# Os05g0316200 protein (Os05g0316200) in Oryza sativa

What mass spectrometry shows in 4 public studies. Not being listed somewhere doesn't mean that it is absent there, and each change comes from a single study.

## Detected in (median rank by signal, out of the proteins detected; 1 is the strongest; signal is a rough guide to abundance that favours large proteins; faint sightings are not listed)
- leaf — #3500 of 7500 (3 studies, 2200 to 4600)
- shoot — #2800 of 4300 (1 study)
- shoot (Oryza sativa with Rhizoctonia solani) — #2900 of 4300 (1 study)